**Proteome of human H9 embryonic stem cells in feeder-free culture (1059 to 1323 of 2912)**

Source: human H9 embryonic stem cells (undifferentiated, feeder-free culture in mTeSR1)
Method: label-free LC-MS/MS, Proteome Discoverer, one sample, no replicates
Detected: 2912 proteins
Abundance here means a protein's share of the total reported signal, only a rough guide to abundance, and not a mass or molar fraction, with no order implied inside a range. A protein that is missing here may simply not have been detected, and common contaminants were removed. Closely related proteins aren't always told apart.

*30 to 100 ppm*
gene	protein_id	description
ABCF1	Q8NE71	ATP-binding cassette sub-family F member 1
ACOT13	Q9NPJ3	Acyl-coenzyme A thioesterase 13
ACP1	P24666	Low molecular weight phosphotyrosine protein phosphatase
ACTR1A	P61163	Alpha-centractin
ADD2	P35612	Beta-adducin
ADSS2	P30520	Adenylosuccinate synthetase isozyme 2
AHCYL1	O43865	S-adenosylhomocysteine hydrolase-like protein 1
AHSA1	O95433	Activator of 90 kDa heat shock protein ATPase homolog 1
ALDH3A2	P51648	Aldehyde dehydrogenase family 3 member A2
APEH	P13798	Acylamino-acid-releasing enzyme
ARG2	P78540	Arginase-2, mitochondrial
ARPC5	O15511	Actin-related protein 2/3 complex subunit 5
ATL2	Q8NHH9	Atlastin-2
ATP5MF	P56134	ATP synthase F(0) complex subunit f, mitochondrial
AURKB	Q96GD4	Aurora kinase B
BCAS2	O75934	Pre-mRNA-splicing factor SPF27
BCAT1	P54687	Branched-chain-amino-acid aminotransferase, cytosolic
BCKDHA	P12694	2-oxoisovalerate dehydrogenase subunit alpha, mitochondrial
BRIX1	Q8TDN6	Ribosome biogenesis protein BRX1 homolog
C11orf98	E9PRG8	Uncharacterized protein C11orf98
C1QBP	Q07021	Complement component 1 Q subcomponent-binding protein, mitochondrial
CAP1	Q01518	Adenylyl cyclase-associated protein 1
CBR1	P16152	Carbonyl reductase [NADPH] 1
CCNB1	P14635	G2/mitotic-specific cyclin-B1
CDC37	Q16543	Hsp90 co-chaperone Cdc37
CDC73	Q6P1J9	Parafibromin
CDV3	Q9UKY7	Protein CDV3 homolog
CERS2	Q96G23	Ceramide synthase 2
CGNL1	Q0VF96	Cingulin-like protein 1
CHORDC1	Q9UHD1	Cysteine and histidine-rich domain-containing protein 1
COL18A1	P39060	Collagen alpha-1(XVIII) chain
COPE	O14579	Coatomer subunit epsilon
COPS4	Q9BT78	COP9 signalosome complex subunit 4
CRABP2	P29373	Cellular retinoic acid-binding protein 2
CSNK2B	P67870	Casein kinase II subunit beta
CSTF3	Q12996	Cleavage stimulation factor subunit 3
CTSB	P07858	Cathepsin B
CXADR	P78310	Coxsackievirus and adenovirus receptor
CYFIP1	Q7L576	Cytoplasmic FMR1-interacting protein 1
DCTN1	Q14203	Dynactin subunit 1
DCTN2	Q13561	Dynactin subunit 2
DDX24	Q9GZR7	ATP-dependent RNA helicase DDX24
DDX54	Q8TDD1	ATP-dependent RNA helicase DDX54
DHX37	Q8IY37	Probable ATP-dependent RNA helicase DHX37
DNM2	P50570	Dynamin-2
DRG1	Q9Y295	Developmentally-regulated GTP-binding protein 1
DUT	P33316	Deoxyuridine 5'-triphosphate nucleotidohydrolase, mitochondrial
DYNLL1	P63167	Dynein light chain 1, cytoplasmic
EHMT1	Q9H9B1	Histone-lysine N-methyltransferase EHMT1
EIF2A	Q9BY44	Eukaryotic translation initiation factor 2A
EIF2S1	P05198	Eukaryotic translation initiation factor 2 subunit 1
EIF4A2	Q14240	Eukaryotic initiation factor 4A-II
EIF5	P55010	Eukaryotic translation initiation factor 5
EIF5B	O60841	Eukaryotic translation initiation factor 5B
ELOB	Q15370	Elongin-B
ELOC	Q15369	Elongin-C
EMC1	Q8N766	ER membrane protein complex subunit 1
EMC2	Q15006	ER membrane protein complex subunit 2
ENO2	P09104	Gamma-enolase
ESRP1	Q6NXG1	Epithelial splicing regulatory protein 1
ETF1	P62495	Eukaryotic peptide chain release factor subunit 1
EXOSC6	Q5RKV6	Exosome complex component MTR3
FAM98A	Q8NCA5	Protein FAM98A
FAR1	Q8WVX9	Fatty acyl-CoA reductase 1
FIP1L1	Q6UN15	Pre-mRNA 3'-end-processing factor FIP1
FLOT2	Q14254	Flotillin-2
FTH1	P02794	Ferritin heavy chain
FTL	P02792	Ferritin light chain
GAA	P10253	Lysosomal alpha-glucosidase
GFPT1	Q06210	Glutamine--fructose-6-phosphate aminotransferase [isomerizing] 1
GNS	P15586	N-acetylglucosamine-6-sulfatase
GOT1	P17174	Aspartate aminotransferase, cytoplasmic
GPC4	O75487	Glypican-4
GPD2	P43304	Glycerol-3-phosphate dehydrogenase, mitochondrial
GPX1	P07203	Glutathione peroxidase 1
GRHPR	Q9UBQ7	Glyoxylate reductase/hydroxypyruvate reductase
GSR	P00390	Glutathione reductase, mitochondrial
GULP1	Q9UBP9	PTB domain-containing engulfment adapter protein 1
HDGF	P51858	Hepatoma-derived growth factor
HDHD5	Q9BXW7	Haloacid dehalogenase-like hydrolase domain-containing 5
HIBCH	Q6NVY1	3-hydroxyisobutyryl-CoA hydrolase, mitochondrial
HINT2	Q9BX68	Adenosine 5'-monophosphoramidase HINT2
HMOX2	P30519	Heme oxygenase 2
HNRNPA1L2	Q32P51	Heterogeneous nuclear ribonucleoprotein A1-like 2
HSPG2	P98160	Basement membrane-specific heparan sulfate proteoglycan core protein
INCENP	Q9NQS7	Inner centromere protein
IPO5	O00410	Importin-5
ISOC2	Q96AB3	Isochorismatase domain-containing protein 2
JPT2	Q9H910	Jupiter microtubule associated homolog 2
KIF5B	P33176	Kinesin-1 heavy chain
KNOP1	Q1ED39	Lysine-rich nucleolar protein 1
LEMD3	Q9Y2U8	Inner nuclear membrane protein Man1
LGALS3BP	Q08380	Galectin-3-binding protein
LSM8	O95777	U6 snRNA-associated Sm-like protein LSm8
LUZP1	Q86V48	Leucine zipper protein 1
LYPLA2	O95372	Acyl-protein thioesterase 2
MAGT1	Q9H0U3	Dolichyl-diphosphooligosaccharide--protein glycosyltransferase subunit MAGT1
MAP7	Q14244	Ensconsin
MBD3	O95983	Methyl-CpG-binding domain protein 3
METAP1	P53582	Methionine aminopeptidase 1
MGST1	P10620	Microsomal glutathione S-transferase 1
MRPL13	Q9BYD1	Large ribosomal subunit protein uL13m
MRPL14	Q6P1L8	Large ribosomal subunit protein uL14m
MRPL19	P49406	Large ribosomal subunit protein bL19m
MRPL21	Q7Z2W9	Large ribosomal subunit protein bL21m
MRPL4	Q9BYD3	Large ribosomal subunit protein uL4m
MRPL43	Q8N983	Large ribosomal subunit protein mL43
MRPL50	Q8N5N7	Large ribosomal subunit protein mL50
MRPS23	Q9Y3D9	Small ribosomal subunit protein mS23
MRPS25	P82663	Small ribosomal subunit protein mS25
MRPS28	Q9Y2Q9	Small ribosomal subunit protein bS1m
MRPS34	P82930	Small ribosomal subunit protein mS34
MRPS7	Q9Y2R9	Small ribosomal subunit protein uS7m
MRPS9	P82933	Small ribosomal subunit protein uS9m
MTCH1	Q9NZJ7	Mitochondrial carrier homolog 1
NACA	E9PAV3	Nascent polypeptide-associated complex subunit alpha, muscle-specific form
NDUFA6	P56556	NADH dehydrogenase [ubiquinone] 1 alpha subcomplex subunit 6
NDUFS6	O75380	NADH dehydrogenase [ubiquinone] iron-sulfur protein 6, mitochondrial
NDUFV1	P49821	NADH dehydrogenase [ubiquinone] flavoprotein 1, mitochondrial
NDUFV2	P19404	NADH dehydrogenase [ubiquinone] flavoprotein 2, mitochondrial
NECTIN2	Q92692	Nectin-2
NID1	P14543	Nidogen-1
NLN	Q9BYT8	Neurolysin, mitochondrial
NME4	O00746	Nucleoside diphosphate kinase, mitochondrial
NOC2L	Q9Y3T9	Nucleolar complex protein 2 homolog
NOP10	Q9NPE3	H/ACA ribonucleoprotein complex subunit 3
NOP14	P78316	Nucleolar protein 14
NSA2	O95478	Ribosome biogenesis protein NSA2 homolog
NSDHL	Q15738	Sterol-4-alpha-carboxylate 3-dehydrogenase, decarboxylating
NSF	P46459	Vesicle-fusing ATPase
NSFL1C	Q9UNZ2	NSFL1 cofactor p47
NT5DC2	Q9H857	5'-nucleotidase domain-containing protein 2
NUDT5	Q9UKK9	ADP-sugar pyrophosphatase
NUFIP2	Q7Z417	FMR1-interacting protein NUFIP2
NUP205	Q92621	Nuclear pore complex protein Nup205
PABPN1	Q86U42	Polyadenylate-binding protein 2
PAFAH1B1	P43034	Platelet-activating factor acetylhydrolase IB subunit beta
PAFAH1B3	Q15102	Platelet-activating factor acetylhydrolase IB subunit alpha1
PBRM1	Q86U86	Protein polybromo-1
PC	P11498	Pyruvate carboxylase, mitochondrial
PCCB	P05166	Propionyl-CoA carboxylase beta chain, mitochondrial
PDAP1	Q13442	28 kDa heat- and acid-stable phosphoprotein
PDCD5	O14737	Programmed cell death protein 5
PDS5A	Q29RF7	Sister chromatid cohesion protein PDS5 homolog A
PDXDC1	Q6P996	Pyridoxal-dependent decarboxylase domain-containing protein 1
PFDN2	Q9UHV9	Prefoldin subunit 2
PFKM	P08237	ATP-dependent 6-phosphofructokinase, muscle type
PFKP	Q01813	ATP-dependent 6-phosphofructokinase, platelet type
PFN2	P35080	Profilin-2
PHIP	Q8WWQ0	PH-interacting protein
PLEKHA5	Q9HAU0	Pleckstrin homology domain-containing family A member 5
PLK1	P53350	Serine/threonine-protein kinase PLK1
POGZ	Q7Z3K3	Pogo transposable element with ZNF domain
POLDIP2	Q9Y2S7	Polymerase delta-interacting protein 2
POLR1C	O15160	DNA-directed RNA polymerases I and III subunit RPAC1
PPA1	Q15181	Inorganic pyrophosphatase
PPAT	Q06203	Amidophosphoribosyltransferase
PQBP1	O60828	Polyglutamine-binding protein 1
PRCP	P42785	Lysosomal Pro-X carboxypeptidase
PRKAR2A	P13861	cAMP-dependent protein kinase type II-alpha regulatory subunit
PRKRA	O75569	Interferon-inducible double-stranded RNA-dependent protein kinase activator A
PRPF31	Q8WWY3	U4/U6 small nuclear ribonucleoprotein Prp31
PRPS1	P60891	Ribose-phosphate pyrophosphokinase 1
PSMD13	Q9UNM6	26S proteasome non-ATPase regulatory subunit 13
PSMD14	O00487	26S proteasome non-ATPase regulatory subunit 14
PSME3	P61289	Proteasome activator complex subunit 3
PTRH2	Q9Y3E5	Peptidyl-tRNA hydrolase 2, mitochondrial
PXDN	Q92626	Peroxidasin homolog
PYCR2	Q96C36	Pyrroline-5-carboxylate reductase 2
PYM1	Q9BRP8	Partner of Y14 and mago
RAB10	P61026	Ras-related protein Rab-10
RAB13	P51153	Ras-related protein Rab-13
RAB18	Q9NP72	Ras-related protein Rab-18
RAD21	O60216	Double-strand-break repair protein rad21 homolog
RAD23B	P54727	UV excision repair protein RAD23 homolog B
RBBP7	Q16576	Histone-binding protein RBBP7
RBM12	Q9NTZ6	RNA-binding protein 12
RBM15	Q96T37	RNA-binding protein 15
RBM25	P49756	RNA-binding protein 25
RBM26	Q5T8P6	RNA-binding protein 26
RBM28	Q9NW13	RNA-binding protein 28
RBM34	P42696	RNA-binding protein 34
RCOR2	Q8IZ40	REST corepressor 2
RDH11	Q8TC12	Retinol dehydrogenase 11
RFC4	P35249	Replication factor C subunit 4
RIDA	P52758	2-iminobutanoate/2-iminopropanoate deaminase
RIOX1	Q9H6W3	Ribosomal oxygenase 1
RPA1	P27694	Replication protein A 70 kDa DNA-binding subunit
RPL37A	P61513	Large ribosomal subunit protein eL43
RPL7L1	Q6DKI1	Ribosomal protein uL30-like
RPS19BP1	Q86WX3	Active regulator of SIRT1
RRAS2	P62070	Ras-related protein R-Ras2
RRP15	Q9Y3B9	RRP15-like protein
RRP9	O43818	U3 small nucleolar RNA-interacting protein 2
SAMHD1	Q9Y3Z3	Deoxynucleoside triphosphate triphosphohydrolase SAMHD1
SCAMP3	O14828	Secretory carrier-associated membrane protein 3
SCFD1	Q8WVM8	Sec1 family domain-containing protein 1
SCRIB	Q14160	Protein scribble homolog
SDHB	P21912	Succinate dehydrogenase [ubiquinone] iron-sulfur subunit, mitochondrial
SEC31A	O94979	Protein transport protein Sec31A
SEC61A1	P61619	Protein transport protein Sec61 subunit alpha isoform 1
SEC63	Q9UGP8	Translocation protein SEC63 homolog
SEH1L	Q96EE3	Nucleoporin SEH1
SELENOH	Q8IZQ5	Selenoprotein H
SEPTIN7	Q16181	Septin-7
SLC25A1	P53007	Tricarboxylate transport protein, mitochondrial
SLC25A24	Q6NUK1	Mitochondrial adenyl nucleotide antiporter SLC25A24
SLC7A3	Q8WY07	Cationic amino acid transporter 3
SMARCB1	Q12824	SWI/SNF-related matrix-associated actin-dependent regulator of chromatin subfamily B member 1
SMPDL3B	Q92485	Acid sphingomyelinase-like phosphodiesterase 3b
SNAP23	O00161	Synaptosomal-associated protein 23
SNRPG	P62308	Small nuclear ribonucleoprotein G
SNX2	O60749	Sorting nexin-2
SNX3	O60493	Sorting nexin-3
SPCS2	Q15005	Signal peptidase complex subunit 2
SPCS3	P61009	Signal peptidase complex subunit 3
SQSTM1	Q13501	Sequestosome-1
SRRM1	Q8IYB3	Serine/arginine repetitive matrix protein 1
STAU1	O95793	Double-stranded RNA-binding protein Staufen homolog 1
STK26	Q9P289	Serine/threonine-protein kinase 26
STRBP	Q96SI9	Spermatid perinuclear RNA-binding protein
STT3A	P46977	Dolichyl-diphosphooligosaccharide--protein glycosyltransferase subunit STT3A
STX7	O15400	Syntaxin-7
SUB1	P53999	Activated RNA polymerase II transcriptional coactivator p15
SUCLA2	Q9P2R7	Succinate--CoA ligase [ADP-forming] subunit beta, mitochondrial
SUGP2	Q8IX01	SURP and G-patch domain-containing protein 2
SUGT1	Q9Y2Z0	Protein SGT1 homolog
SUPT5H	O00267	Transcription elongation factor SPT5
TAGLN2	P37802	Transgelin-2
TBL3	Q12788	Transducin beta-like protein 3
THOC1	Q96FV9	THO complex subunit 1
TIMM50	Q3ZCQ8	Mitochondrial import inner membrane translocase subunit TIM50
TIMM8A	O60220	Mitochondrial import inner membrane translocase subunit Tim8 A
TMED7	Q9Y3B3	Transmembrane emp24 domain-containing protein 7
TMEM109	Q9BVC6	Voltage-gated monoatomic cation channel TMEM109
TOR1AIP1	Q5JTV8	Torsin-1A-interacting protein 1
TPD52L2	O43399	Tumor protein D54
TPP2	P29144	Tripeptidyl-peptidase 2
TRIM24	O15164	Transcription intermediary factor 1-alpha
TUBA4A	P68366	Tubulin alpha-4A chain
TXNL1	O43396	Thioredoxin-like protein 1
TXNRD1	Q16881	Thioredoxin reductase 1, cytoplasmic
U2AF1	Q01081	Splicing factor U2AF 35 kDa subunit
UBA2	Q9UBT2	SUMO-activating enzyme subunit 2
UBE2I	P63279	SUMO-conjugating enzyme UBC9
UBE2V1	Q13404	Ubiquitin-conjugating enzyme E2 variant 1
UBQLN1	Q9UMX0	Ubiquilin-1
UGDH	O60701	UDP-glucose 6-dehydrogenase
UQCRQ	O14949	Cytochrome b-c1 complex subunit 8
USP10	Q14694	Ubiquitin carboxyl-terminal hydrolase 10
USP14	P54578	Ubiquitin carboxyl-terminal hydrolase 14
USP5	P45974	Ubiquitin carboxyl-terminal hydrolase 5
UTP14A	Q9BVJ6	U3 small nucleolar RNA-associated protein 14 homolog A
UTP3	Q9NQZ2	Something about silencing protein 10
VPS35	Q96QK1	Vacuolar protein sorting-associated protein 35
VRTN	Q9H8Y1	Vertnin
WARS1	P23381	Tryptophan--tRNA ligase, cytoplasmic
WDHD1	O75717	WD repeat and HMG-box DNA-binding protein 1
WDR33	Q9C0J8	pre-mRNA 3' end processing protein WDR33
WDR46	O15213	WD repeat-containing protein 46
YARS1	P54577	Tyrosine--tRNA ligase, cytoplasmic
YWHAB	P31946	14-3-3 protein beta/alpha
ZC3H18	Q86VM9	Zinc finger CCCH domain-containing protein 18
ZFR	Q96KR1	Zinc finger RNA-binding protein
ZMYM2	Q9UBW7	Zinc finger MYM-type protein 2